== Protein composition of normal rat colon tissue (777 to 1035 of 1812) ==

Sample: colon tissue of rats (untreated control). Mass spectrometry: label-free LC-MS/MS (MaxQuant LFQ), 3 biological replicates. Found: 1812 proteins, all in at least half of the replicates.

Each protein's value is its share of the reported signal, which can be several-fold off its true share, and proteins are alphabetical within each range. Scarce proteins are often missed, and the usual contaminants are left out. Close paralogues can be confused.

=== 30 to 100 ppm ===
Putative protein-lysine deacylase ABHD14B (Abhd14b)
Low molecular weight phosphotyrosine protein phosphatase (Acp1)
Acetyl-coenzyme A synthetase (Acss1)
Alpha-centractin (Actr1a)
Aminoacylase-1A (Acy1a)
Activator of Hsp90 ATPase activity 1 (Ahsa1)
Delta-aminolevulinic acid dehydratase (Alad)
Delta-1-pyrroline-5-carboxylate synthase (Aldh18a1)
Alpha-aminoadipic semialdehyde dehydrogenase (Aldh7a1)
Annexin (Anxa13)
Annexin A3 (Anxa3)
AP-1 complex subunit beta-1 (Ap1b1)
AP-2 complex subunit mu (Ap2m1)
Acylamino-acid-releasing enzyme (Apeh)
DNA repair nuclease/redox regulator APEX1 (Apex1)
Apolipoprotein E (Apoe)
ADP-ribosylation factor 6 (Arf6)
Rho GTPase-activating protein 1 (Arhgap1)
Rho GDP dissociation inhibitor beta (Arhgdib)
ADP-ribosylation factor-like protein 8B (Arl8b)
Actin-related protein 2/3 complex subunit 1A (Arpc1a)
Copper transport protein ATOX1 (Atox1)
ATP synthase F(1) complex subunit epsilon, mitochondrial (Atp5f1e)
V-type proton ATPase subunit B, brain isoform (Atp6v1b2)
Beta-2-microglobulin (B2m)
3'(2'),5'-bisphosphate nucleotidase 1 (Bpnt1)
Transcription factor BTF3 (Btf3)
BUB3 mitotic checkpoint protein (Bub3)
Calumenin (Calu)
Calcium/calmodulin-dependent protein kinase type II subunit delta (Camk2d)
Calpain-13 (Capn13)
Calpastatin (Cast)
CD59 glycoprotein (Cd59)
Hsp90 co-chaperone Cdc37 (Cdc37)
MICOS complex subunit (Chchd3)
Uncharacterized protein (Chmp4b)
CDGSH iron-sulfur domain-containing protein 1 (Cisd1)
Cytoskeleton-associated protein 4 (Ckap4)
Creatine kinase M-type (Ckm)
Claudin-7 (Cldn7)
Clathrin interactor 1 (Clint1)
Clathrin light chain A (Clta)
Clathrin light chain B (Cltb)
Cytosolic non-specific dipeptidase (Cndp2)
Canopy 2 homolog (Zebrafish) (Cnpy2)
Collagen type XVIII alpha 1 chain (Col18a1)
Coatomer subunit epsilon (Cope)
Carnitine O-palmitoyltransferase 1, liver isoform (Cpt1a)
Carnitine O-palmitoyltransferase 2, mitochondrial (Cpt2)
Complement component receptor 1-like protein (Cr1l)
Cysteine-rich protein 2 (Crip2)
C-reactive protein (Crp)
Lambda-crystallin homolog (Cryl1)
C-terminal-binding protein 1 (Ctbp1)
Cystathionine gamma-lyase (Cth)
Cathepsin S (Ctss)
Cathepsin Z (Ctsz)
Cytoplasmic FMR1-interacting protein (Cyfip1)
DAZ associated protein 1, isoform CRA_a (Dazap1)
Drebrin-like protein (Dbnl)
Putative hydrolase DDAH2 (Ddah2)
2,4-dienoyl-CoA reductase [(3E)-enoyl-CoA-producing], mitochondrial (Decr1)
DnaJ (Hsp40) homolog, subfamily B, member 4 (Dnajb4)
Dynamin-2 (Dnm2)
Dipeptidyl peptidase 2 (Dpp7)
Desmocollin 2 (Dsc2)
Desmoglein 2 (Dsg2)
Dual specificity protein phosphatase (Dusp3)
Cytoplasmic dynein 1 intermediate chain 2 (Dync1i2)
Dynein light chain roadblock-type 1 (Dynlrb1)
EF-hand domain-containing protein D2 (Efhd2)
116 kDa U5 small nuclear ribonucleoprotein component (Eftud2)
Eukaryotic translation initiation factor 3 subunit B (Eif3b)
Eukaryotic translation initiation factor 3 subunit C (Eif3c)
Eukaryotic translation initiation factor 3 subunit D (Eif3d)
Eukaryotic translation initiation factor 3 subunit F (Eif3f)
Eukaryotic translation initiation factor 3 subunit I (Eif3i)
Eukaryotic translation initiation factor 4H (Eif4h)
Elongin-B (Elob)
Echinoderm microtubule-associated protein-like 2 (Eml2)
Gamma-enolase (Eno2)
Erlin-2 (Erlin2)
Endoplasmic reticulum resident protein 29 (Erp29)
Coagulation factor XIII A chain (F13a1)
Immunoglobulin heavy constant mu (F1LPW0)
Fatty acid-binding protein 5 (Fabp5)
Fibulin-5 (Fbln5)
Fructose-1,6-bisphosphatase isozyme 2 (Fbp2)
Fetuin-B (Fetub)
Fascin (Fscn1)
Far upstream element-binding protein 1 (Fubp1)
Tissue alpha-L-fucosidase (Fuca1)
Vitamin D-binding protein (Gc)
Golgi apparatus protein 1 (Glg1)
GDP-mannose pyrophosphorylase B (Gmppb)
Guanine nucleotide-binding protein G(o) subunit alpha (Gnao1)
Glutathione peroxidase 2 (Gpx2)
Glutathione peroxidase 3 (Gpx3)
Eukaryotic peptide chain release factor GTP-binding subunit ERF3B-like (Gspt1)
Glutathione S-transferase Mu 1 (Gstm1)
Glutathione S-transferase theta-2 (Gstt2)
Histidine--tRNA ligase, cytoplasmic (Hars)
Alpha globin (Hba-a3)
Histone deacetylase 1 (Hdac1)
Histidine triad nucleotide binding protein 2 (Predicted), isoform CRA_a (Hint2)
Hydroxymethylglutaryl-CoA lyase, mitochondrial (Hmgcl)
Heterogeneous nuclear ribonucleoprotein H2 (Hnrnph2)
Isoleucyl-tRNA synthetase (Iars2)
Ig gamma-2B chain C region (Igh-1a)
Inositol monophosphatase 1 (Impa1)
Importin 5 (Ipo5)
Integrin beta-4 (Itgb4)
Intelectin 1 (Itln1)
Immunoglobulin joining chain (Jchain)
Lysine--tRNA ligase (Kars1)
Lysosome-associated membrane glycoprotein 1 (Lamp1)
Glutathione S-transferase LANCL1 (Lancl1)
Mitochondrial proton/calcium exchanger protein (Letm1)
LIM domain and actin-binding protein 1 (Lima1)
LIM and senescent cell antigen-like-containing domain protein (Lims1)
RNA-binding protein EWS-like (LOC100912481)
Ubiquitin-conjugating enzyme E2 variant 1-like (LOC100912618)
Collagen alpha-1(XV) chain-like (LOC108348074)
Lactoperoxidase (Lpo)
Prolow-density lipoprotein receptor-related protein 1 (Lrp1)
LUC7-like 2 (S. cerevisiae) (Luc7l2)
Acyl-protein thioesterase 2 (Lypla2)
Mesencephalic astrocyte-derived neurotrophic factor (Manf)
Mitogen-activated protein kinase 1 (Mapk1)
Myristoylated alanine-rich C-kinase substrate (Marcks)
Methylcrotonoyl-CoA carboxylase beta chain, mitochondrial (Mccc2)
Calcium uniporter protein (Mcu)
Microsomal glutathione S-transferase 3 (Mgst3)
Malectin (Mlec)
S-methyl-5-thioadenosine phosphorylase (Mtap)
Mitochondrial carrier 2 (Mtch2)
Unconventional myosin-6 (Myo6)
Nucleosome assembly protein 1-like 1 (Nap1l1)
Asparagine--tRNA ligase (Nars)
Protein NDRG1 (Ndrg1)
Complex I-B16.6 (Ndufa13)
NDUFA4, mitochondrial complex-associated (Ndufa4)
NADH dehydrogenase [ubiquinone] 1 alpha subcomplex subunit 8 (Ndufa8)
NADH dehydrogenase [ubiquinone] 1 alpha subcomplex subunit 9, mitochondrial (Ndufa9)
Acyl carrier protein (Ndufab1)
Complex I-B22 (Ndufb9)
Complex I-15 kDa (Ndufs5)
Na(+)/H(+) exchange regulatory cofactor NHE-RF1 (Nherf1)
Protein Niban 2 (Niban2)
Glioblastoma amplified sequence (Nipsnap2)
Deaminated glutathione amidase (Nit1)
Epididymal secretory protein E1 (Npc2)
Aminopeptidase-like 1 (Npepl1)
Neuroplastin (Nptn)
NSFL1 cofactor p47 (Nsfl1c)
Nuclear mitotic apparatus protein 1 (Numa1)
Obg-like ATPase 1 (Ola1)
Osteoclast-stimulating factor 1 (Ostf1)
Ubiquitin thioesterase OTUB1 (Otub1)
Ig lambda-2 chain C region (P20767)
Protein kinase C and casein kinase substrate in neurons 2 protein (Pacsin2)
Platelet-activating factor acetylhydrolase IB subunit alpha1 (Pafah1b3)
Serine/threonine-protein kinase PAK 2 (Pak2/Pak3)
Programmed cell death protein 6 (Pdcd6)
ATP-dependent 6-phosphofructokinase, liver type (Pfkl)
POF1B, actin-binding protein (Pof1b)
Inorganic diphosphatase (Ppa2)
Peptidyl-prolyl cis-trans isomerase D (Ppid)
Protein phosphatase 1 regulatory subunit (Ppp1r12c)
Bone marrow proteoglycan (Prg2)
cAMP-dependent protein kinase catalytic subunit beta (Prkacb)
cAMP-dependent protein kinase type I-alpha regulatory subunit (Prkar1a)
Ribose-phosphate pyrophosphokinase 1 (Prps1/Prps2)
Proteasome subunit beta type-2 (Psmb2)
Proteasome subunit beta type-3 (Psmb3)
Proteasome subunit beta type-4 (Psmb4)
26S proteasome regulatory subunit 4 (Psmc1)
26S proteasome regulatory subunit 7 (Psmc2)
26S proteasome regulatory subunit 8 (Psmc5)
Proteasome 26S subunit, ATPase 6 (Psmc6)
26S proteasome non-ATPase regulatory subunit 11 (Psmd11)
26S proteasome non-ATPase regulatory subunit 13 (Psmd13)
Proteasome (Prosome, macropain) 26S subunit, non-ATPase, 3 (Psmd3)
26S proteasome non-ATPase regulatory subunit 5 (Psmd5)
Proteasome activator complex subunit 2 (Psme2)
Transcriptional activator protein Pur-alpha (Pura)
Transcriptional activator protein Pur-beta (Purb)
Glutamine--tRNA ligase (Qars1)
Rab11 family-interacting protein 1 (Rab11fip1)
Ras-related protein Rab-6A (Rab6a)
Ras-related protein Ral-A (Rala)
Ras-related protein Rap-1A (Rap1a)
Histone-binding protein RBBP7 (Rbbp7)
RNA-binding motif protein, X chromosome (Rbmx)
Aminopeptidase B (Rnpep)
Large ribosomal subunit protein uL13 (Rpl13a)
Large ribosomal subunit protein eL14 (Rpl14)
Large ribosomal subunit protein uL22 (Rpl17)
Large ribosomal subunit protein eL18 (Rpl18)
Large ribosomal subunit protein eL19 (Rpl19)
60S ribosomal protein L21 (Rpl21)
Large ribosomal subunit protein eL27 (Rpl27)
Large ribosomal subunit protein eL28 (Rpl28)
Large ribosomal subunit protein eL31 (Rpl31)
Large ribosomal subunit protein eL32 (Rpl32)
Large ribosomal subunit protein eL36 (Rpl36)
Large ribosomal subunit protein eL6 (Rpl6)
Large ribosomal subunit protein uL2 (Rpl8)
Large ribosomal subunit protein uL6 (Rpl9)
Small ribosomal subunit protein eS6 (Rps6)
RT1 class I histocompatibility antigen, AA alpha chain (RT1-CE1)
Reticulon-3 (Rtn3)
Reticulon-4 (Rtn4)
RNA transcription, translation and transport factor protein (Rtraf)
RuvB-like helicase (Ruvbl2)
S100 calcium binding protein A16 (Predicted), isoform CRA_a (S100a16)
Sterol carrier protein 2 (Scp2)
Protein transport protein SEC23 (Sec23b)
Serine (Or cysteine) peptidase inhibitor, clade B, member 6a (Serpinb6a)
Antithrombin-III (Serpinc1)
Splicing factor 3b, subunit 2 (Sf3b2)
Sideroflexin-3 (Sfxn3)
S-phase kinase-associated protein 1 (Skp1)
Solute carrier family 12 member 2 (Slc12a2)
Mitochondrial 2-oxoglutarate/malate carrier protein (Slc25a11)
Choline transporter-like protein 1 (Slc44a1)
Small nuclear ribonucleoprotein-associated protein B (Snrpb/Snrpn)
Small nuclear ribonucleoprotein Sm D2 (Snrpd2)
NHP2-like protein 1 (Snu13)
Serine/arginine-rich splicing factor 6 (Srsf6)
Translocon-associated protein subunit delta (Ssr4)
Alpha-2,6-sialyltransferase ST6GalNAc VI (St6galnac6)
START domain containing 10, isoform CRA_b (Stard10)
Signal transducer and activator of transcription 3 (Stat3)
Serine-threonine kinase receptor-associated protein (Strap)
Small ubiquitin-related modifier 2 (Sumo2)
Prolactin-induced protein (Sval1)
Synaptophysin-like 1 (Sypl1)
Threonine--tRNA ligase 1, cytoplasmic (Tars1)
Tubulin-specific chaperone A (Tbca)
Transmembrane 9 superfamily member (Tm9sf3)
Transmembrane emp24 domain-containing protein 2 (Tmed2)
Transmembrane emp24 domain-containing protein 7 (Tmed7)
RCG25684, isoform CRA_a (Tmod3)
Thiopurine S-methyltransferase (Tpmt)
Transformer-2 protein homolog beta (Tra2b)
Heat shock protein 75 kDa, mitochondrial (Trap1)
Thioredoxin domain-containing protein 17 (Txndc17)
Ubiquitin-conjugating enzyme E2 D3 (Ube2d3/Ube2d2)
Ubiquitin-conjugating enzyme E2M (Ube2m)
Ubiquitin carboxyl-terminal hydrolase isozyme L1 (Uchl1)
UTP--glucose-1-phosphate uridylyltransferase (Ugp2)
Cytochrome b-c1 complex subunit 8 (Uqcrq)
General vesicular transport factor p115 (Uso1)
Vesicle-associated membrane protein 3 (Vamp3)
Vesicle-associated membrane protein-associated protein A (Vapa)
Valine--tRNA ligase (Vars1)
Tryptophan--tRNA ligase, cytoplasmic (Wars1)
Xaa-Pro aminopeptidase 1 (Xpnpep1)